## LOC100802266 AMP-dependent synthetase/ligase domain-containing protein in Glycine max

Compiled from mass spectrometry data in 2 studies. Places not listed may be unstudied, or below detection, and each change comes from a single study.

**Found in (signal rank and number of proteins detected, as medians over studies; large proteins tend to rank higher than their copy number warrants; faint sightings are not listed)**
- alternative protein food; rank 550 of 4300 (1 study)
- tofu; rank 340 of 1300 (1 study)
- miso (microbial community with Glycine max); rank 340 of 1200 (1 study)